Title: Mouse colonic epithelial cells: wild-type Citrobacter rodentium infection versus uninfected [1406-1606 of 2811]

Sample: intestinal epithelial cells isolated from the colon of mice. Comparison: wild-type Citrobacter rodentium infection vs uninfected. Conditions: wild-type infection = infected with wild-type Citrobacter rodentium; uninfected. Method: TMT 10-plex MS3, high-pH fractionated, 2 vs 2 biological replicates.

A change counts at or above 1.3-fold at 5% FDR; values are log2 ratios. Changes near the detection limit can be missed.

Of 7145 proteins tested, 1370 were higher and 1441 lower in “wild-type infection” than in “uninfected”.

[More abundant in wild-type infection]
gene name	log2 ratio	q
Pdia3	+0.6	0.01
Nfxl1	+0.6	0.0009
Adar	+0.6	0.003
Rbm26	+0.6	0.002
Txndc11	+0.6	0.003
Cenpu	+0.6	0.003
Gigyf2	+0.6	0.003
Fen1	+0.6	0.01
Trmt2a	+0.6	0.002
Rbm42	+0.6	0.002
Mid1	+0.6	0.01
Fnbp4	+0.6	0.003
Otud4	+0.6	0.002
Yju2	+0.6	0.0009
H1-5	+0.6	0.005
Malsu1	+0.6	0.006
Fam193a	+0.6	0.003
Rdh11	+0.6	0.001
Nr2f2	+0.6	0.002
Dda1	+0.6	0.009
Rps21	+0.6	0.002
Erh	+0.6	0.009
Atf6	+0.6	0.002
Med1	+0.6	0.001
Vtn	+0.6	0.002
Ktn1	+0.6	0.003
Amot	+0.6	0.01
Ube2e1	+0.6	0.001
Plpp6	+0.6	0.002
Fip1l1	+0.6	0.002
Dnajc9	+0.6	0.001
Mast4	+0.6	0.001
Arhgap11a	+0.6	0.002
Zcchc8	+0.6	0.007
1810065E05Rik	+0.6	0.02
Chek1	+0.6	0.01
rp9	+0.6	0.001
Grem1	+0.6	0.01
Cnpy3	+0.6	0.001
Smarcc1	+0.6	0.002
Nipbl	+0.6	0.001
Sp1	+0.6	0.003
Brd4	+0.6	0.002
Rreb1	+0.6	0.004
Golm1	+0.6	0.02
Sf3b2	+0.6	0.002
Pcnt	+0.6	0.005
Wnk1	+0.6	0.006
Zrsr2	+0.6	0.003
Abcd1	+0.6	0.006
Sfswap	+0.6	0.002
S100a16	+0.6	0.02
Prom1	+0.6	0.004
Q922M7	+0.6	0.001
Fubp1	+0.6	0.004
Crybg3	+0.6	0.005
Spout1	+0.6	0.02
Dnaja1	+0.6	0.003
Psip1	+0.6	0.001
Mmp14	+0.6	0.001
Rlf	+0.6	0.003
Ddx39a	+0.6	0.006
Pde9a	+0.6	0.02
Slx9	+0.6	0.001
Yars2	+0.6	0.004
Apbb1ip	+0.6	0.003
Canx	+0.6	0.005
Ncor1	+0.6	0.001
Cib1	+0.6	0.01
Xaf1	+0.6	0.003
Brf1	+0.6	0.002
Riox2	+0.6	0.007
Noa1	+0.6	0.002
Cetn2	+0.5	0.02
Rpl35	+0.5	0.002
Atf7	+0.5	0.003
Cdkal1	+0.5	0.003
Sumo3	+0.5	0.01
Taf9b	+0.5	0.004
Rpl22l1	+0.5	0.02
Rpl7	+0.5	0.002
Pdrg1	+0.5	0.007
Caap1	+0.5	0.003
Cstf2	+0.5	0.001
Med26	+0.5	0.001
E2f4	+0.5	0.001
Rpl37a	+0.5	0.001
Gm10320	+0.5	0.01
Gm45713	+0.5	0.001
Rps23	+0.5	0.003
Elf3	+0.5	0.002
Rangrf	+0.5	0.01
Ubr7	+0.5	0.001
Sumf2	+0.5	0.005
Tmem51	+0.5	0.003
Ahnak	+0.5	0.003
Tlk2	+0.5	0.001
Fosl2	+0.5	0.005
Helz	+0.5	0.002
Hm13	+0.5	0.001
Rfc2	+0.5	0.001

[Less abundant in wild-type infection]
gene	log2 ratio	q
Dgkh	-0.6	0.02
Cyp4f14	-0.6	0.001
Fbxl8	-0.6	0.001
Nubpl	-0.6	0.002
Txnip	-0.6	0.001
Map1b	-0.6	0.001
F3	-0.6	0.006
Ecm1	-0.6	0.0009
Cdk5	-0.6	0.0009
Dpp7	-0.6	0.003
Uap1l1	-0.6	0.001
Ptpn9	-0.6	0.001
Ywhaq	-0.6	0.0009
Rnd3	-0.6	0.01
Clic1	-0.6	0.003
Gm20390	-0.6	0.001
Gpt	-0.6	0.002
Lhfpl2	-0.6	0.03
Echs1	-0.6	0.001
Mecr	-0.6	0.005
Ppp1r16a	-0.6	0.002
Ighg2b	-0.6	0.02
Tpcn1	-0.6	0.002
Wipi1	-0.6	0.001
Cavin2	-0.6	0.002
Gsdmc2	-0.6	0.03
Mpp1	-0.6	0.006
Acadvl	-0.6	0.0009
Acat1	-0.6	0.002
Gyg	-0.6	0.004
Fmo2	-0.6	0.003
Coro1c	-0.6	0.001
Entpd5	-0.6	0.001
Sbds	-0.6	0.0009
Dguok	-0.6	0.0009
Anxa4	-0.6	0.001
L2hgdh	-0.6	0.001
Ppp3ca	-0.6	0.001
Serac1	-0.6	0.001
Lypla2	-0.6	0.001
Lancl1	-0.6	0.006
Ass1	-0.6	0.03
Pip5k1b	-0.6	0.009
Mindy3	-0.6	0.008
Ivd	-0.6	0.001
Gls	-0.6	0.002
Cmtm4	-0.6	0.002
Uqcrc1	-0.6	0.002
Necap2	-0.6	0.001
Tuba4a	-0.6	0.001
Tiprl	-0.6	0.0009
Add3	-0.6	0.002
Ttc19	-0.6	0.001
Xpr1	-0.6	0.004
Prdx3	-0.6	0.006
Papln	-0.6	0.005
Abcb6	-0.6	0.001
Ncam1	-0.6	0.002
Mpi	-0.6	0.001
Ptpn6	-0.6	0.008
Akr1c14	-0.6	0.009
Tars3	-0.6	0.001
Sars	-0.6	0.002
Alox15	-0.6	0.001
Casp3	-0.6	0.002
Hbb-bh1	-0.6	0.03
Ppp1r7	-0.6	0.002
S100a1	-0.6	0.008
Selenoo	-0.6	0.002
Cln5	-0.6	0.001
Abhd11	-0.6	0.002
Dync1li2	-0.6	0.003
Myg1	-0.6	0.009
Tns2	-0.6	0.006
Cyp3a11	-0.6	0.003
Ppp2r5e	-0.6	0.001
Sestd1	-0.6	0.004
Ppp5c	-0.6	0.001
Acot13	-0.6	0.001
Cobl	-0.6	0.002
Hspb1	-0.6	0.004
Themis3	-0.6	0.002
Tbc1d17	-0.6	0.001
Ywhah	-0.6	0.0009
Cpne1	-0.6	0.002
Rffl	-0.6	0.02
Commd10	-0.6	0.005
Sorbs3	-0.6	0.003
Unc119	-0.6	0.01
Ndufa5	-0.6	0.004
Arpc3	-0.6	0.001
Prkce	-0.6	0.002
Qtrt1	-0.6	0.004
Atp1b1	-0.6	0.004
Vps26a	-0.6	0.001
Ppp2r5a	-0.6	0.002
Add1	-0.6	0.002
Ca13	-0.6	0.002
Col4a1	-0.6	0.01
Tent5a	-0.6	0.002